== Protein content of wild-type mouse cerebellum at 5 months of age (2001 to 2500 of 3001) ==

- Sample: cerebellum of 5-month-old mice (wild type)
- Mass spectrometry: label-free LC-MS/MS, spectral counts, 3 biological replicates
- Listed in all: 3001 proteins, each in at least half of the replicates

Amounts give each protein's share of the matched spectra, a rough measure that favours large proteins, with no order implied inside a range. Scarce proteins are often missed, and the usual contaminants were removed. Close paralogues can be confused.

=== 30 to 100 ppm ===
Gene,Protein
Aamdc,Mth938 domain-containing protein
Abca2,ATP-binding cassette sub-family A member 2
Abcd3,ATP-binding cassette sub-family D member 3
Abcf1,ATP-binding cassette sub-family F member 1
Abhd14b,Putative protein-lysine deacylase ABHD14B
Acbd3,Golgi resident protein GCP60
Acbd5,Acyl-CoA-binding domain-containing protein 5
Acbd6,Acyl-CoA-binding domain-containing protein 6
Acot1,Acyl-coenzyme A thioesterase 1
Acox1,Peroxisomal acyl-coenzyme A oxidase 1
Acp2,Lysosomal acid phosphatase
Acsf3,"Malonate--CoA ligase ACSF3, mitochondrial"
Actr10,Actin-related protein 10
Adck1,AarF domain-containing protein kinase 1
Adcyap1r1,Pituitary adenylate cyclase-activating polypeptide type I receptor
Adgrb1,Adhesion G protein-coupled receptor B1
Adi1,Acireductone dioxygenase
Ado,2-aminoethanethiol dioxygenase
Agpat1,1-acyl-sn-glycerol-3-phosphate acyltransferase alpha
Agpat4,1-acyl-sn-glycerol-3-phosphate acyltransferase delta
Agpat5,1-acyl-sn-glycerol-3-phosphate acyltransferase epsilon
Akap8l,A-kinase anchor protein 8-like
Aldh3b1,Aldehyde dehydrogenase family 3 member B1
Amdhd2,N-acetylglucosamine-6-phosphate deacetylase
Anapc1,Anaphase-promoting complex subunit 1
Ankfy1,Rabankyrin-5
Ankmy2,Ankyrin repeat and MYND domain-containing protein 2
Anks1b,Ankyrin repeat and sterile alpha motif domain-containing protein 1B
Ano10,Anoctamin-10
Anp32b,Acidic leucine-rich nuclear phosphoprotein 32 family member B
Ap1s2,AP-1 complex subunit sigma-2
Ap3m1,AP-3 complex subunit mu-1
Apbb1,Amyloid beta precursor protein binding family B member 1
Apool,MICOS complex subunit Mic27
Arf4,ADP-ribosylation factor 4
Arhgap12,Rho GTPase-activating protein 12
Arl6,ADP-ribosylation factor-like protein 6
Arpin,Arpin
Arsb,Arylsulfatase B
Arxes1,Adipocyte-related X-chromosome expressed sequence 1
As3mt,Arsenite methyltransferase
Asph,Aspartyl/asparaginyl beta-hydroxylase
Aspscr1,Tether containing UBX domain for GLUT4
Atcay,Caytaxin
Ate1,Arginyl-tRNA--protein transferase 1
Atg3,Ubiquitin-like-conjugating enzyme ATG3
Atg5,Autophagy protein 5
Atg7,Ubiquitin-like modifier-activating enzyme ATG7
Atp6ap2,Renin receptor
Atpaf1,ATP synthase mitochondrial F1 complex assembly factor 1
Atxn10,Ataxin-10
Atxn2,Ataxin-2
B2m,Beta-2-microglobulin
Babam2,BRISC and BRCA1-A complex member 2
Bag3,BAG family molecular chaperone regulator 3
Bcr,Breakpoint cluster region protein
Becn1,Beclin-1
Birc6,Dual E2 ubiquitin-conjugating enzyme/E3 ubiquitin-protein ligase BIRC6
Brcc3,Lys-63-specific deubiquitinase BRCC36
C1qc,Complement C1q subcomponent subunit C
C2cd2l,Phospholipid transfer protein C2CD2L
C9orf72,Guanine nucleotide exchange factor C9orf72 homolog
Ca14,Carbonic anhydrase 14
Capn5,Calpain-5
Casq2,Calsequestrin-2
Ccdc136,Coiled-coil domain-containing protein 136
Ccdc22,Coiled-coil domain-containing protein 22
Ccdc91,Coiled-coil domain-containing protein 91
Ccsap,"Centriole, cilia and spindle-associated protein"
Cd47,Leukocyte surface antigen CD47
Cd82,CD82 antigen
Cdc42ep1,Cdc42 effector protein 1
Chchd2,Coiled-coil-helix-coiled-coil-helix domain-containing protein 2
Chchd7,Coiled-coil-helix-coiled-coil-helix domain-containing protein 7
Chkb,Choline/ethanolamine kinase
Chmp1a,Charged multivesicular body protein 1a
Chmp1b1,Charged multivesicular body protein 1B1
Chmp5,Charged multivesicular body protein 5
Ciapin1,Anamorsin
Cisd3,"CDGSH iron-sulfur domain-containing protein 3, mitochondrial"
Cit,Citron Rho-interacting kinase
Clcn4,H(+)/Cl(-) exchange transporter 4
Clic1,Chloride intracellular channel protein 1
Clpb,Mitochondrial disaggregase
Cluh,Clustered mitochondria protein homolog
Coa3,"Cytochrome c oxidase assembly factor 3 homolog, mitochondrial"
Commd10,COMM domain-containing protein 10
Commd4,COMM domain-containing protein 4
Cope,Coatomer subunit epsilon
Coq3,"Ubiquinone biosynthesis O-methyltransferase, mitochondrial"
Coq7,"NADPH-dependent 3-demethoxyubiquinone 3-hydroxylase, mitochondrial"
Coq8a,"Atypical kinase COQ8A, mitochondrial"
Cox7a2l,"Cytochrome c oxidase subunit 7A2-like, mitochondrial"
Cpm,Carboxypeptidase M
Cpne3,Copine-3
Cpne6,Copine-6
Cpped1,Serine/threonine-protein phosphatase CPPED1
Crnkl1,Crooked neck-like protein 1
Crtc1,CREB-regulated transcription coactivator 1
Cryzl1,Quinone oxidoreductase-like protein 1
Csad,Cysteine sulfinic acid decarboxylase
Csnk1d,Casein kinase I isoform delta
Csnk1e,Casein kinase I isoform epsilon
Cst3,Cystatin-C
Cstf2t,Cleavage stimulation factor subunit 2 tau variant
Ctsa,Lysosomal protective protein
Ctsl,Procathepsin L
Custos,Protein CUSTOS
Cutc,Copper homeostasis protein cutC homolog
Cyth1,Cytohesin-1
Cyth2,Cytohesin-2
Dap3,Small ribosomal subunit protein mS29
Dbr1,Lariat debranching enzyme
Dcakd,Dephospho-CoA kinase domain-containing protein
Dcxr,L-xylulose reductase
Ddi2,Protein DDI1 homolog 2
Ddx21,Nucleolar RNA helicase 2
Dennd10,DENN domain-containing protein 10
Dgke,Diacylglycerol kinase epsilon
Dgkh,Diacylglycerol kinase eta
Dis3l2,DIS3-like exonuclease 2
Dkc1,H/ACA ribonucleoprotein complex subunit DKC1
Dnajc19,Mitochondrial import inner membrane translocase subunit TIM14
Dnajc7,DnaJ homolog subfamily C member 7
Dner,Delta and Notch-like epidermal growth factor-related receptor
Dnm2,Dynamin-2
Dpp9,Dipeptidyl peptidase 9
Drap1,Dr1-associated corepressor
Dtymk,Thymidylate kinase
Ecsit,"Evolutionarily conserved signaling intermediate in Toll pathway, mitochondrial"
Edc4,Enhancer of mRNA-decapping protein 4
Eefsec,Selenocysteine-specific elongation factor
Efr3a,Protein EFR3 homolog A
Ehd4,EH domain-containing protein 4
Eif2b2,Translation initiation factor eIF2B subunit beta
Eif2b5,Translation initiation factor eIF2B subunit epsilon
Eif5b,Eukaryotic translation initiation factor 5B
Eif6,Eukaryotic translation initiation factor 6
Eipr1,EARP and GARP complex-interacting protein 1
Elp3,Elongator complex protein 3
Enpp5,Ectonucleotide pyrophosphatase/phosphodiesterase family member 5
Evi5l,Ecotropic viral integration site 5 like
Evl,Ena/VASP-like protein
Exoc1,Exocyst complex component 1
Exoc5,Exocyst complex component 5
F3,Tissue factor
Fam171a2,Protein FAM171A2
Fbxo22,F-box only protein 22
Fez1,Fasciculation and elongation protein zeta-1
Fgf1,Fibroblast growth factor 1
Fhl1,Four and a half LIM domains protein 1
Fis1,Mitochondrial fission 1 protein
Fkbp15,FK506-binding protein 15
Fmn2,Formin-2
Fmr1,Fragile X messenger ribonucleoprotein 1
Fn3k,Fructosamine-3-kinase
Fsd1l,FSD1-like protein
Fth1,Ferritin heavy chain
Ftl1,Ferritin light chain 1
Fto,Alpha-ketoglutarate-dependent dioxygenase FTO
Fundc2,FUN14 domain-containing protein 2
Fxyd6,FXYD domain-containing ion transport regulator 6
Gaa,Lysosomal alpha-glucosidase
GALE,UDP-glucose 4-epimerase
Galk1,Galactokinase
Galk2,N-acetylgalactosamine kinase
Galm,Galactose mutarotase
Gapvd1,GTPase-activating protein and VPS9 domain-containing protein 1
Gatd1,Glutamine amidotransferase-like class 1 domain-containing protein 1
Gbe1,"1,4-alpha-glucan-branching enzyme"
Gcat,"2-amino-3-ketobutyrate coenzyme A ligase, mitochondrial"
Gcc2,GRIP and coiled-coil domain-containing protein 2
Gcsh,"Glycine cleavage system H protein, mitochondrial"
Get4,Golgi to ER traffic protein 4 homolog
Gga3,ADP-ribosylation factor-binding protein GGA3
Ghitm,Growth hormone-inducible transmembrane protein
Glb1,Beta-galactosidase
Gldc,"Glycine dehydrogenase (decarboxylating), mitochondrial"
Gmppa,Mannose-1-phosphate guanylyltransferase regulatory subunit alpha
Gmpr,GMP reductase 1
Gmpr2,GMP reductase 2
Gnai3,Guanine nucleotide-binding protein G(i) subunit alpha-3
Gng7,Guanine nucleotide-binding protein G(I)/G(S)/G(O) subunit gamma-7
Gns,N-acetylglucosamine-6-sulfatase
Golga2,Golgin subfamily A member 2
Golm2,Protein GOLM2
Golph3,Golgi phosphoprotein 3
Gosr2,Golgi SNAP receptor complex member 2
Gprin3,G protein-regulated inducer of neurite outgrowth 3
Grpel1,"GrpE protein homolog 1, mitochondrial"
Gstm7,Glutathione S-transferase Mu 7
Gtf2b,Transcription initiation factor IIB
Gtf3c4,General transcription factor 3C polypeptide 4
H1-5,Histone H1.5
H2-D1,"H-2 class I histocompatibility antigen, D-B alpha chain"
Hacl1,2-hydroxyacyl-CoA lyase 1
Hars2,"Histidine--tRNA ligase, mitochondrial"
Hcn1,Potassium/sodium hyperpolarization-activated cyclic nucleotide-gated channel 1
Hdac6,Protein deacetylase HDAC6
Heatr5b,HEAT repeat-containing protein 5B
Hhatl,Protein-cysteine N-palmitoyltransferase HHAT-like protein
Hint3,Adenosine 5'-monophosphoramidase HINT3
Hm13,Signal peptide peptidase
Hmgb2,High mobility group protein B2
Hmgcs1,"Hydroxymethylglutaryl-CoA synthase, cytoplasmic"
Hmgn3,High mobility group nucleosome-binding domain-containing protein 3
Hnmt,Histamine N-methyltransferase
Hspa12b,Heat shock 70 kDa protein 12B
Hspb1,Heat shock protein beta-1
Htatsf1,17S U2 SnRNP complex component HTATSF1
Idi1,Isopentenyl-diphosphate Delta-isomerase 1
Ighm,Immunoglobulin heavy constant mu
Igkc,Immunoglobulin kappa constant
Il16,Pro-interleukin-16
Impdh2,Inosine-5'-monophosphate dehydrogenase 2
Inpp5j,"Phosphatidylinositol 4,5-bisphosphate 5-phosphatase A"
Iqsec3,IQ motif and SEC7 domain-containing protein 3
Irf2bp1,Interferon regulatory factor 2-binding protein 1
Isyna1,Inositol-3-phosphate synthase 1
Itga6,Integrin alpha-6
Itm2b,Integral membrane protein 2B
Jam3,Junctional adhesion molecule C
Jmy,Junction-mediating and -regulatory protein
Katnb1,Katanin p80 WD40 repeat-containing subunit B1
Kcnab1,Voltage-gated potassium channel subunit beta-1
Kcnd3,A-type voltage-gated potassium channel KCND3
Kcnj3,G protein-activated inward rectifier potassium channel 1
Kpna1,Importin subunit alpha-5
Krt18,"Keratin, type I cytoskeletal 18"
Ksr1,Kinase suppressor of Ras 1
Lage3,EKC/KEOPS complex subunit Lage3
Lamc1,Laminin subunit gamma-1
Lars2,"Probable leucine--tRNA ligase, mitochondrial"
Lemd3,Inner nuclear membrane protein Man1
Lgi4,Leucine-rich repeat LGI family member 4
Lman2l,VIP36-like protein
Lmtk3,Serine/threonine-protein kinase LMTK3
Lpcat4,Lysophospholipid acyltransferase LPCAT4
Lrba,Lipopolysaccharide-responsive and beige-like anchor protein
Lrrc20,Leucine-rich repeat-containing protein 20
Lrrc57,Leucine-rich repeat-containing protein 57
Lyplal1,Lysophospholipase-like protein 1
Lyrm4,LYR motif-containing protein 4
Lztfl1,Leucine zipper transcription factor-like protein 1
Map2k2,Dual specificity mitogen-activated protein kinase kinase 2
Map2k6,Dual specificity mitogen-activated protein kinase kinase 6
Mapk8ip3,C-Jun-amino-terminal kinase-interacting protein 3
Mark3,MAP/microtubule affinity-regulating kinase 3
Mcat,"Malonyl-CoA-acyl carrier protein transacylase, mitochondrial"
Mcur1,Mitochondrial calcium uniporter regulator 1
Mela,Gag-Pol polyprotein
Metap1,Methionine aminopeptidase 1
Mettl26,Methyltransferase-like 26
Mien1,Migration and invasion enhancer 1
Mipep,Mitochondrial intermediate peptidase
Mix23,Protein MIX23
Mmgt1,ER membrane protein complex subunit 5
Mrpl13,Large ribosomal subunit protein uL13m
Mrps23,Small ribosomal subunit protein mS23
Mrps35,Small ribosomal subunit protein mS35
Mrps5,Small ribosomal subunit protein uS5m
Mrps9,Small ribosomal subunit protein uS9m
Mrrf,"Ribosome-recycling factor, mitochondrial"
Msh6,DNA mismatch repair protein Msh6
Mtmr1,Phosphatidylinositol-3-phosphate phosphatase MTMR1
Mtmr9,Myotubularin-related protein 9
Mto1,"5-taurinomethyluridine-[tRNA] synthase subunit MTO1, mitochondrial"
Mtx1,Metaxin-1
Mvk,Mevalonate kinase
Naa25,"N-alpha-acetyltransferase 25, NatB auxiliary subunit"
Naga,Alpha-N-acetylgalactosaminidase
Naprt,Nicotinate phosphoribosyltransferase
Nbas,Neuroblastoma amplified sequence
Ncoa5,Nuclear receptor coactivator 5
Ndufaf1,"Complex I intermediate-associated protein 30, mitochondrial"
Ndufb1,NADH dehydrogenase [ubiquinone] 1 beta subcomplex subunit 1
Necap1,Adaptin ear-binding coat-associated protein 1
Necap2,Adaptin ear-binding coat-associated protein 2
Nectin1,Nectin-1
Nenf,Neudesin
Nid1,Nidogen-1
Nid2,Nidogen-2
Nit2,Omega-amidase NIT2
Nlrx1,NLR family member X1
Npepl1,Probable aminopeptidase NPEPL1
Npl,N-acetylneuraminate lyase
Nrbp2,Nuclear receptor-binding protein 2
Nt5c1a,Cytosolic 5'-nucleotidase 1A
Nt5c2,Cytosolic purine 5'-nucleotidase
Ntrk2,BDNF/NT-3 growth factors receptor
Nucks1,Nuclear ubiquitous casein and cyclin-dependent kinase substrate 1
Nudcd1,NudC domain-containing protein 1
Nudcd3,NudC domain-containing protein 3
Nudt2,Bis(5'-nucleosyl)-tetraphosphatase [asymmetrical]
Nudt5,ADP-sugar pyrophosphatase
Nup107,Nuclear pore complex protein Nup107
Nup214,Nuclear pore complex protein Nup214
Nup62,Nuclear pore glycoprotein p62
Nup85,Nuclear pore complex protein Nup85
Nxf1,Nuclear RNA export factor 1
Olfm1,Noelin
P03987,Ig gamma-3 chain C region
Pacsin3,Protein kinase C and casein kinase II substrate protein 3
Padi2,Protein-arginine deiminase type-2
Pak5,Serine/threonine-protein kinase PAK 5
Pdcl,Phosducin-like protein
Pdlim1,PDZ and LIM domain protein 1
Pdzd8,PDZ domain-containing protein 8
Pef1,Peflin
Pex5,Peroxisomal targeting signal 1 receptor
Pgap1,GPI inositol-deacylase
Pgs1,"CDP-diacylglycerol--glycerol-3-phosphate 3-phosphatidyltransferase, mitochondrial"
Pik3r4,Phosphoinositide 3-kinase regulatory subunit 4
Pisd,"Phosphatidylserine decarboxylase proenzyme, mitochondrial"
Pitpnc1,Cytoplasmic phosphatidylinositol transfer protein 1
Pkia,cAMP-dependent protein kinase inhibitor alpha
Pla2g7,Platelet-activating factor acetylhydrolase
Plekha5,"Pleckstrin homology domain containing, family A member 5"
Plppr4,Phospholipid phosphatase-related protein type 4
Plrg1,Pleiotropic regulator 1
Pls1,Plastin-1
Pnkd,Probable thioesterase PNKD
Pogz,Pogo transposable element with ZNF domain
Poldip2,Polymerase delta-interacting protein 2
Poldip3,Polymerase delta-interacting protein 3
Pon2,Serum paraoxonase/arylesterase 2
Ppm1b,Protein phosphatase 1B
Ppm1e,Protein phosphatase 1E
Ppp1r17,Protein phosphatase 1 regulatory subunit 17
Ppp6r1,Serine/threonine-protein phosphatase 6 regulatory subunit 1
Prdx4,Peroxiredoxin-4
Preb,Guanine nucleotide-exchange factor SEC12
Prex2,"Phosphatidylinositol 3,4,5-trisphosphate-dependent Rac exchanger 2 protein"
Prkab2,5'-AMP-activated protein kinase subunit beta-2
Prkag1,5'-AMP-activated protein kinase subunit gamma-1
Prkra,Interferon-inducible double-stranded RNA-dependent protein kinase activator A
Prmt5,Protein arginine N-methyltransferase 5
Prune2,Protein prune homolog 2
Ptar1,Protein prenyltransferase alpha subunit repeat containing 1
Ptgr3,Prostaglandin reductase-3
Ptk2,Focal adhesion kinase 1
Ptpn1,Tyrosine-protein phosphatase non-receptor type 1
Ptpn2,Tyrosine-protein phosphatase non-receptor type 2
Ptpre,Receptor-type tyrosine-protein phosphatase epsilon
Q8C3W1,Uncharacterized protein C1orf198 homolog
Qprt,Nicotinate-nucleotide pyrophosphorylase [carboxylating]
Rab33b,Ras-related protein Rab-33B
Rab4b,Ras-related protein Rab-4B
Rabac1,Prenylated Rab acceptor protein 1
Rabgef1,Rab5 GDP/GTP exchange factor
Rabggtb,Geranylgeranyl transferase type-2 subunit beta
Rad23a,UV excision repair protein RAD23 homolog A
Rae1,mRNA export factor
Ralb,Ras-related protein Ral-B
Ranbp6,Ran-binding protein 6
Rapgef2,Rap guanine nucleotide exchange factor 2
Rbm26,RNA-binding protein 26
Rdh13,Retinol dehydrogenase 13
Reep5,Receptor expression-enhancing protein 5
Rexo2,"Oligoribonuclease, mitochondrial"
Rgs20,Regulator of G-protein signaling 20
Rnf40,E3 ubiquitin-protein ligase BRE1B
Rock1,Rho-associated protein kinase 1
Rpl29,Large ribosomal subunit protein eL29
Rprd1a,Regulation of nuclear pre-mRNA domain-containing protein 1A
Rprd2,Regulation of nuclear pre-mRNA domain-containing protein 2
Rptor,Regulatory-associated protein of mTOR
Rras,Ras-related protein R-Ras
RtcA,RNA 3'-terminal phosphate cyclase
Rundc3a,RUN domain-containing protein 3A
Rwdd1,RWD domain-containing protein 1
S100a10,Protein S100-A10
S100a16,Protein S100-A16
S1pr1,Sphingosine 1-phosphate receptor 1
Sarm1,NAD(+) hydrolase SARM1
Sart1,U4/U6.U5 tri-snRNP-associated protein 1
Scamp3,Secretory carrier-associated membrane protein 3
Scly,Selenocysteine lyase
Sco1,"Protein SCO1 homolog, mitochondrial"
Scrg1,Scrapie-responsive protein 1
Scrn2,Secernin-2
Sdc3,Syndecan-3
Sdf4,45 kDa calcium-binding protein
Sec23b,Protein transport protein Sec23B
Sec24c,"SEC24 homolog C, COPII coat complex component"
Seh1l,Nucleoporin SEH1
Selenom,Selenoprotein M
Selenoo,"Protein adenylyltransferase SelO, mitochondrial"
Sema4d,Semaphorin-4D
Septin9,Septin-9
Serpinb9,Leukocyte elastase inhibitor
Serpine2,Glia-derived nexin
Serpinh1,Serpin H1
Serpini1,Neuroserpin
Setd3,Actin-histidine N-methyltransferase
Sgsm1,Small G protein signaling modulator 1
Sh3bgrl,Adapter Sh3bgrl
Sirt5,"NAD-dependent protein deacylase sirtuin-5, mitochondrial"
Skic2,Superkiller complex protein 2
Slc1a4,Neutral amino acid transporter A
Slc24a2,Sodium/potassium/calcium exchanger 2
Slc25a1,"Tricarboxylate transport protein, mitochondrial"
Slc25a27,Mitochondrial uncoupling protein 4
Slc39a10,Zinc transporter ZIP10
Slc39a12,Zinc transporter ZIP12
Slc41a3,Solute carrier family 41 member 3
Slc44a1,Choline transporter-like protein 1
Slc4a3,Anion exchange protein 3
Slc6a5,Sodium- and chloride-dependent glycine transporter 2
Slc7a14,Solute carrier family 7 member 14
Slc7a5,Large neutral amino acids transporter small subunit 1
Slc9a1,Sodium/hydrogen exchanger 1
Slmap,Sarcolemmal membrane-associated protein
Smap2,Stromal membrane-associated protein 2
Smarcd1,SWI/SNF-related matrix-associated actin-dependent regulator of chromatin subfamily D member 1
Smcr8,Guanine nucleotide exchange protein SMCR8
Snrpa,U1 small nuclear ribonucleoprotein A
Sort1,Sortilin
Sparc,SPARC
Spcs2,Signal peptidase complex subunit 2
Sqor,"Sulfide:quinone oxidoreductase, mitochondrial"
Srp68,Signal recognition particle subunit SRP68
Stat1,Signal transducer and activator of transcription 1
Stk11,Serine/threonine-protein kinase STK11
Stx16,Syntaxin-16
Stx4,Syntaxin-4
Stx6,Syntaxin-6
Supv3l1,"ATP-dependent RNA helicase SUPV3L1, mitochondrial"
Syngap1,Ras/Rap GTPase-activating protein SynGAP
Synj2bp,Synaptojanin-2-binding protein
Tamm41,"Phosphatidate cytidylyltransferase, mitochondrial"
Tanc1,Protein TANC1
Tango2,Transport and Golgi organization 2 homolog
Tars3,"Threonine--tRNA ligase 2, cytoplasmic"
Tbc1d15,TBC1 domain family member 15
Tbc1d24,TBC1 domain family member 24
Tbc1d9b,TBC1 domain family member 9B
Tbcc,Tubulin-specific chaperone C
Tbcd,Tubulin-specific chaperone D
Tbl2,Transducin beta-like protein 2
Tbrg4,FAST kinase domain-containing protein 4
Tcp11l1,T-complex protein 11-like protein 1
Terf2ip,Telomeric repeat-binding factor 2-interacting protein 1
Tgm2,Protein-glutamine gamma-glutamyltransferase 2
Thoc2,THO complex subunit 2
Thsd7a,Thrombospondin type-1 domain-containing protein 7A
Thumpd1,THUMP domain-containing protein 1
Tigar,"Fructose-2,6-bisphosphatase TIGAR"
Timm13,Mitochondrial import inner membrane translocase subunit Tim13
Timm29,Mitochondrial import inner membrane translocase subunit Tim29
Tinagl1,Tubulointerstitial nephritis antigen-like
Tmcc2,Transmembrane and coiled-coil domains protein 2
Tmem201,Transmembrane protein 201
Tmem266,Transmembrane protein 266
Tmem33,Transmembrane protein 33
Tmem43,Transmembrane protein 43
Tmx1,Thioredoxin-related transmembrane protein 1
Tor1aip1,Torsin-1A-interacting protein 1
Tpd52,Tumor protein D52
Tpmt,Thiopurine S-methyltransferase
Trappc11,Trafficking protein particle complex subunit 11
Trappc6b,Trafficking protein particle complex subunit 6B
Trmt112,Multifunctional methyltransferase subunit TRM112-like protein
Trpc3,Short transient receptor potential channel 3
Tsc2,Tuberin
Tspan7,Tetraspanin-7
Ttc9b,Tetratricopeptide repeat protein 9B
Ttc9c,Tetratricopeptide repeat protein 9C
Ttyh2,Protein tweety homolog 2
Ttyh3,Protein tweety homolog 3
Tubg1,Tubulin gamma-1 chain
Ubash3b,Ubiquitin-associated and SH3 domain-containing protein B
Ube2v1,Ubiquitin-conjugating enzyme E2 variant 1
Ubp1,Upstream-binding protein 1
Ubr3,E3 ubiquitin-protein ligase UBR3
Ubtd2,Ubiquitin domain-containing protein 2
Ubxn7,UBX domain-containing protein 7
Ufl1,E3 UFM1-protein ligase 1
Uqcc2,Ubiquinol-cytochrome c reductase complex assembly factor 2
Uqcc3,Ubiquinol-cytochrome-c reductase complex assembly factor 3
Uqcr10,Cytochrome b-c1 complex subunit 9
Urod,Uroporphyrinogen decarboxylase
Use1,Vesicle transport protein USE1
Usp24,Ubiquitin carboxyl-terminal hydrolase 24
Usp47,Ubiquitin carboxyl-terminal hydrolase 47
Vamp8,Vesicle-associated membrane protein 8
Vasp,Vasodilator-stimulated phosphoprotein
Vps4b,Vacuolar protein sorting-associated protein 4B
Vps53,Vacuolar protein sorting-associated protein 53 homolog
Vti1b,Vesicle transport through interaction with t-SNAREs homolog 1B
Wdfy3,WD repeat and FYVE domain-containing protein 3
Wdr77,Methylosome protein WDR77
Wipf2,WAS/WASL-interacting protein family member 2
Wipi2,WD repeat domain phosphoinositide-interacting protein 2
Wnk2,Serine/threonine-protein kinase WNK2
Wwox,WW domain-containing oxidoreductase
Zc3h14,Zinc finger CCCH domain-containing protein 14
Zfyve1,Zinc finger FYVE domain-containing protein 1
Znf638,Zinc finger protein 638
Zwint,Outer kinetochore KNL1 complex subunit ZWINT